NCBP1 – Nuclear cap-binding protein subunit 1, Homo sapiens (entries 1 to 233 of 932)

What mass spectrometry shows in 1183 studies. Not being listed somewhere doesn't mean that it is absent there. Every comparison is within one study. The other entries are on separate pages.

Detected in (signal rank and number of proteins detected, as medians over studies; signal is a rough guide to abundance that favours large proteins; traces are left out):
  mammary epithelial and breast cancer cell lines: rank 210 of 4300 (1 study)
  WaGa cells (Homo sapiens with Merkel cell polyomavirus): rank 270 of 4200 (1 study)
  LM2 cells: rank 420 of 7400 (1 study)
  HBLAK cells: rank 250 of 2400 (1 study)
  A549 cells (Homo sapiens with Human adenovirus C serotype 5): rank 440 of 5600 (1 study)
  1BR3-hTERT cells: rank 510 of 7400 (1 study)
  SNU-C5 cells (Homo sapiens with Escherichia coli): rank 580 of 9100 (1 study)
  Merkel cell carcinoma xenograft tumor (Homo sapiens with Mus musculus): rank 640 of 11000 (1 study)
  iPSC-derived neuronal cells: rank 550 of 7600 (1 study)
  NALM-6 cells: rank 570 of 8100 (1 study)
  mammary xenograft tumor (Homo sapiens with Mus musculus): rank 580 of 8100 (1 study)
  SNU-C5 cells: rank 580 of 8000 (1 study)
  NB1 cells: rank 630 of 8300 (2 studies, 470 to 780)
  glioma stem cells: rank 580 of 7000 (3 studies, 400 to 1200)
  MDA-MB-231-LM2 cells: rank 520 of 5600 (1 study)
  BxPC-3 cells: rank 400 of 3300 (3 studies, 400 to 860)
  MKL-1 cells (Homo sapiens with Merkel cell polyomavirus): rank 440 of 3900 (1 study)
  naive pluripotent stem cells: rank 460 of 4300 (1 study)
  iPSC-derived neural cells: rank 650 of 8300 (1 study)
  MCF7 and T47D cells: rank 620 of 7400 (1 study)
  Flp-In T-REx 293 cells: rank 680 of 8300 (1 study)
  OECM-1 cells: rank 620 of 6700 (1 study)
  PeTa cells: rank 460 of 3700 (1 study)
  iPS cells: rank 450 of 3400 (5 studies, 340 to 1100)
  KBM-7 cells: rank 680 of 7500 (1 study)
  Ewing sarcoma xenograft tumors (Homo sapiens with Mus musculus): rank 590 of 5600 (1 study)
  JeKo-1 cells: rank 590 of 5500 (1 study)
  low-grade serous ovarian cancer cells: rank 480 of 3400 (1 study)
  D283 Med cells: rank 810 of 9600 (1 study)
  VM-Cub-1 cells: rank 420 of 2400 (1 study)
  cancer cell lines: rank 710 of 6600 (1 study)
  cultured cancer cells: rank 810 of 8300 (1 study)
  NT2-D1 cells: rank 630 of 4800 (1 study)
  SK-MEL-239 cells: rank 620 of 4700 (1 study)
  cultured breast cell line: rank 760 of 6900 (1 study)
  bladder cancer cell lines: rank 640 of 4900 (1 study)
  SaOS-2 cells: rank 680 of 5400 (2 studies, 640 to 710)
  RH36 cells: rank 610 of 4300 (1 study)
  GSC456 glioblastoma stem cells: rank 780 of 7000 (1 study)
  JJN-3 cells: rank 860 of 8400 (1 study)
  C-28/I2 cells: rank 580 of 3800 (1 study)
  lymphoma cell lines: rank 900 of 9100 (1 study)
  glioblastoma stem cells: rank 510 of 2900 (2 studies, 320 to 700)
  RD cells: rank 840 of 7700 (2 studies, 640 to 1000)
  LS1034 cells: rank 860 of 7900 (1 study)
  retinal pigment epithelium: rank 820 of 7100 (1 study)
  NCH82 cells: rank 500 of 2600 (1 study)
  293T cells (Homo sapiens with Severe acute respiratory syndrome coronavirus 2): rank 860 of 7600 (1 study)
  SU.86.86 cells: rank 880 of 7900 (1 study)
  KYSE-270 cells: rank 910 of 8300 (1 study)
  urothelial tumoroids: rank 620 of 3800 (1 study)
  NCI-H660 cells: rank 980 of 9500 (1 study)
  N/TERT-1 keratinocytes: rank 860 of 6900 (1 study)
  HL-60 cells: rank 760 of 5400 (5 studies, 460 to 830)
  iPSC-derived cardiac cells: rank 870 of 6800 (1 study)
  SW1463 cells: rank 980 of 8600 (1 study)
  HCCLM3 cells: rank 810 of 5800 (1 study)
  NCI-H929 cells: rank 980 of 8500 (1 study)
  MM6 cells: rank 820 of 5900 (1 study)
  SW480 cells: rank 900 of 6700 (8 studies, middle half 860 to 1300)
  MO3.13 cells: rank 540 of 2400 (2 studies, 420 to 660)
  peripheral blood AML blasts: rank 820 of 5500 (1 study)
  Huh7 cells (Homo sapiens with Severe acute respiratory syndrome coronavirus 2): rank 960 of 7600 (1 study)
  RKO cells: rank 800 of 5200 (9 studies, middle half 680 to 980)
  MEL202 R625G-DEG cells: rank 990 of 7900 (1 study)
  GAMG cells: rank 930 of 7000 (2 studies, 860 to 1000)
  293T cells: rank 830 of 5400 (2 studies, 760 to 890)
  urothelial tumor cells: rank 690 of 3700 (1 study)
  prostate cancer cells: rank 1000 of 8400 (2 studies, 820 to 1300)
  K029A cells: rank 940 of 6600 (1 study)
  PSN1 cells: rank 1100 of 8900 (1 study)
  peripheral blood leukemia cells: rank 870 of 5600 (3 studies, 720 to 890)
  iPSC-derived neural stem cells: rank 450 of 1500 (1 study)
  RS4;11 cells: rank 890 of 5800 (1 study)
  A549 cells (Homo sapiens with Simian adenovirus Y25 with Severe acute respiratory syndrome coronavirus 2): rank 940 of 6400 (1 study)
  LN-229 cells: rank 520 of 2000 (2 studies, 450 to 600)
  GP2d cells: rank 930 of 6200 (1 study)
  LS180 cells: rank 1200 of 11000 (1 study)
  SW480 and SW620 cells: rank 720 of 3700 (1 study)
  BLM cells: rank 1000 of 7700 (1 study)
  OCI-Ly1 cells: rank 1100 of 7900 (1 study)
  LOUCY cells: rank 720 of 3600 (1 study)
  K562 cells: rank 920 of 5900 (23 studies, middle half 770 to 1300)
  HPB-ALL cells: rank 680 of 3200 (1 study)
  SK-N-BE(2) cells (Homo sapiens with Human alphaherpesvirus 3): rank 900 of 5600 (1 study)
  BE(2)-C cells: rank 890 of 5400 (2 studies)
  cervical squamous cell carcinoma cells: rank 970 of 6300 (1 study)
  1321N1 cells: rank 1300 of 11000 (1 study)
  HLE-B3 cells: rank 830 of 4600 (1 study)
  LM3 cells: rank 890 of 5300 (1 study)
  SK-MEL-2 cells: rank 1000 of 6600 (1 study)
  EA.hy926 cells: rank 1100 of 7900 (2 studies, 980 to 1200)
  U1 cells (Homo sapiens with Human immunodeficiency virus 1): rank 990 of 6400 (1 study)
  RT-112 cells: rank 630 of 2600 (1 study)
  Caco-2 cells (Homo sapiens with Severe acute respiratory syndrome coronavirus 2): rank 880 of 5100 (4 studies, 660 to 2200)
  embryonic stem cells: rank 1100 of 7200 (5 studies, 580 to 1400)
  neural stem cells: rank 1100 of 8400 (2 studies, 880 to 1400)
  A549 cells (Homo sapiens with Influenza B virus): rank 910 of 5300 (1 study)
  iPSC-derived neural stem cells (Homo sapiens with Zika virus): rank 480 of 1500 (1 study)
  A375 cells: rank 960 of 5900 (14 studies, middle half 880 to 1100)
  COR-L24 cells: rank 1200 of 8500 (1 study)
  liver sinusoidal endothelial cells: rank 1000 of 6800 (1 study)
  tumor pericytes: rank 950 of 5600 (1 study)
  VCaP cells: rank 1000 of 6300 (2 studies, 950 to 1100)
  Burkitt lymphoma tumor: rank 880 of 4900 (1 study)
  pancreatic cancer cells: rank 1000 of 6300 (3 studies, 450 to 1900)
  HSMM-C3 cells: rank 830 of 4100 (1 study)
  CD4+ T cells: rank 1100 of 7700 (3 studies, 950 to 1500)
  medulloblastoma: rank 1100 of 7700 (2 studies, 1000 to 1200)
  acute myeloid leukemia cells: rank 850 of 4300 (1 study)
  lymphoblastoid cells: rank 780 of 3600 (2 studies, 730 to 830)
  CCRF-CEM cells: rank 790 of 3600 (1 study)
  SH-SY5Y cells: rank 1100 of 7100 (15 studies, middle half 940 to 1200)
  U-87 MG cells: rank 1100 of 7400 (3 studies, 600 to 2500)
  SD-1 cells: rank 990 of 5700 (1 study)
  DKFZ-BT66 cells: rank 1000 of 5700 (1 study)
  UT-7 cells: rank 1000 of 5900 (1 study)
  MOLM-13 cells: rank 920 of 4800 (4 studies, 690 to 1100)
  NT2 cells: rank 1000 of 6100 (2 studies, 980 to 1100)
  SW620 cells: rank 1100 of 6500 (5 studies, 780 to 1300)
  cortical plate: rank 680 of 2600 (1 study)
  iPSC-derived neurons: rank 1100 of 6800 (6 studies, 760 to 3100)
  ALL-SIL cells: rank 770 of 3300 (1 study)
  MAST109 cells: rank 1300 of 8700 (1 study)
  ML-2 cells: rank 1000 of 5800 (1 study)
  Jurkat cells: rank 1000 of 5900 (18 studies, middle half 920 to 1300)
  T24 cells: rank 1000 of 5700 (3 studies, 930 to 1100)
  iPSC-derived neural stem cells (Homo sapiens with Dengue virus): rank 520 of 1500 (1 study)
  SK-MEL-147 cells: rank 1200 of 8000 (1 study)
  OPM-2 cells: rank 1200 of 8100 (1 study)
  mesangial cells: rank 1100 of 6800 (1 study)
  KARPAS-45 cells: rank 780 of 3400 (1 study)
  stem cell-derived cerebral organoids: rank 1000 of 5600 (1 study)
  PLB-985 cells: rank 1000 of 5900 (1 study)
  TIG-3 cells: rank 1100 of 6700 (1 study)
  neural progenitor cells: rank 1100 of 6500 (4 studies, 200 to 1500)
  Mono-Mac-6 cells: rank 1100 of 6000 (1 study)
  A2780 cells: rank 1200 of 7300 (3 studies, 900 to 1800)
  A673 cells: rank 1100 of 5900 (2 studies)
  SF188 cells: rank 720 of 2800 (1 study)
  Caco-2 cells: rank 920 of 4500 (7 studies, 610 to 2100)
  BT-474 cells: rank 1000 of 5800 (4 studies, 800 to 2000)
  intermediate monocytes: rank 880 of 4100 (1 study)
  NIH:OVCAR-3 cells: rank 960 of 4900 (1 study)
  ACH-3P cells: rank 700 of 2600 (1 study)
  Huh7 cells (Homo sapiens with SARS coronavirus): rank 1100 of 6500 (1 study)
  medulloblastoma tumor: rank 1300 of 8300 (1 study)
  OVCAR-3 cells: rank 1200 of 7300 (3 studies, 1100 to 1200)
  MIA PaCa-2 cells: rank 1000 of 5200 (12 studies, middle half 810 to 1200)
  OE33 cells: rank 940 of 4600 (2 studies, 620 to 1300)
  NCM460 cells: rank 510 of 1300 (1 study)
  SIG-M5 cells: rank 1100 of 5800 (1 study)
  OV81.2 cells: rank 1200 of 7200 (1 study)
  Mast97 cells: rank 1300 of 8700 (1 study)
  MOLT-4 cells: rank 1100 of 5600 (2 studies, 990 to 1100)
  neurons: rank 1100 of 5800 (1 study)
  LUHMES cells: rank 970 of 4700 (2 studies, 780 to 1200)
  MDA-MB-468 cells: rank 1100 of 5600 (5 studies, 940 to 1200)
  BT-549 cells: rank 1100 of 5900 (4 studies, 880 to 1700)
  memory T cells: rank 1100 of 5500 (1 study)
  gastric cancer cell lines: rank 1200 of 7500 (1 study)
  hTERT RPE-1 cells: rank 1200 of 7100 (3 studies, 740 to 1700)
  H4 neuroglioma cells: rank 840 of 3500 (1 study)
  92-1 cells: rank 780 of 2900 (1 study)
  OCI-AML5 cells: rank 1100 of 5900 (1 study)
  KCNR cells: rank 1300 of 8700 (1 study)
  thymus: rank 800 of 3100 (1 study)
  ES-2 cells: rank 1000 of 4800 (1 study)
  HT-29 cells: rank 1200 of 7100 (6 studies, 910 to 2300)
  MCF-7 cells: rank 980 of 4600 (33 studies, middle half 780 to 1200)
  MelJuSo cells: rank 1000 of 5000 (2 studies)
  induced pluripotent stem cells: rank 1200 of 7300 (17 studies, middle half 1100 to 1600)
  SW1710 cells: rank 730 of 2500 (1 study)
  NCI-H1568 cells: rank 1200 of 7200 (1 study)
  HEL92.1.7 cells: rank 1100 of 5800 (1 study)
  OV231 cells: rank 1200 of 7200 (1 study)
  H4 cells: rank 1000 of 5100 (1 study)
  MNT-1 cells: rank 1100 of 5800 (2 studies, 1000 to 1200)
  CD34+ bone marrow cells: rank 940 of 4100 (1 study)
  LP-1 cells: rank 1300 of 8100 (1 study)
  double-positive cells: rank 1100 of 5800 (1 study)
  SEM cells: rank 1300 of 8100 (1 study)
  naive T cells: rank 1100 of 5400 (1 study)
  HAP1 cells: rank 1200 of 7000 (12 studies, middle half 1100 to 1500)
  ovarian clear cell carcinoma cells: rank 1200 of 6100 (1 study)
  T-REx-293 cells: rank 1300 of 7100 (2 studies, 1100 to 1400)
  A549 cells (Homo sapiens with Influenza A virus): rank 1300 of 7100 (4 studies, 760 to 1600)
  U937 cells: rank 1100 of 5400 (6 studies, 620 to 1600)
  KG-1 cells: rank 1200 of 6000 (1 study)
  HMy2.C1R cells: rank 1300 of 7700 (1 study)
  A549-ACE2 cells: rank 1100 of 5700 (3 studies, 1100 to 1800)
  bone marrow stromal stem cells: rank 920 of 3700 (1 study)
  peripheral blood leukocytes: rank 960 of 4100 (1 study)
  HMC3 cells: rank 1400 of 8100 (2 studies, 1000 to 1700)
  MOLT-16 cells: rank 890 of 3400 (1 study)
  LPS141 cells: rank 1200 of 6600 (1 study)
  SUM159PT cells: rank 1100 of 5600 (5 studies, 640 to 1400)
  HSB-2 cells: rank 890 of 3300 (1 study)
  hematopoietic stem cells: rank 910 of 3500 (1 study)
  P12-ICHIKAWA cells: rank 890 of 3300 (1 study)
  A549-ACE2 cells (Homo sapiens with Severe acute respiratory syndrome coronavirus 2): rank 1200 of 5700 (3 studies, 1100 to 1900)
  lentoid bodies: rank 1400 of 8700 (1 study)
  KG-1a cells: rank 1200 of 6000 (1 study)
  HEK293 cells: rank 1200 of 5700 (50 studies, middle half 900 to 1400)
  HT-1080 cells: rank 1100 of 5000 (5 studies, 680 to 1500)
  A431/CCKBR cells: rank 920 of 3500 (1 study)
  enteroids: rank 1200 of 6300 (1 study)
  blood: rank 910 of 3400 (1 study)
  WPMY-1 cells: rank 870 of 3100 (1 study)
  A375R cells: rank 1200 of 5600 (1 study)
  endothelial cells: rank 1000 of 4300 (1 study)
  NB4 cells: rank 1100 of 4900 (2 studies)
  HEK293T cells: rank 1200 of 5300 (45 studies, middle half 910 to 1500)
  IMR-32 cells: rank 890 of 3200 (1 study)
  HCT116 cells: rank 1200 of 5300 (33 studies, middle half 1000 to 1300)
  TEX cells: rank 1300 of 6800 (1 study)
  THP-1 cells: rank 1100 of 4600 (18 studies, middle half 840 to 1200)
  JHOC-5 cells: rank 1300 of 6900 (2 studies, 1100 to 1500)
  OVSAHO cells: rank 1100 of 5000 (1 study)
  AC16 cells: rank 1300 of 6500 (2 studies)
  ventricular zone: rank 810 of 2600 (1 study)
  trophoblast stem cells: rank 1200 of 5200 (2 studies, 810 to 1500)
  testis: rank 1200 of 5700 (1 study)
  DAOY cells: rank 1200 of 5900 (2 studies, 1100 to 1400)
  IGROV1 cells: rank 1200 of 5200 (1 study)
  DLD-1 cells: rank 990 of 3800 (9 studies, middle half 950 to 1200)
  kidney tubular epithelial cells: rank 1500 of 9200 (1 study)
  1411H cells: rank 740 of 2100 (1 study)
  A549-hACE2 cells (Homo sapiens with Severe acute respiratory syndrome coronavirus 2): rank 1300 of 6700 (1 study)
  OCI-AML3 cells: rank 1100 of 4300 (3 studies, 1000 to 1200)
  osteosarcoma cells: rank 1400 of 7100 (1 study)
  CD8+ CAR-T cells: rank 1300 of 6400 (1 study)
  A549-hACE2 cells: rank 1300 of 6700 (1 study)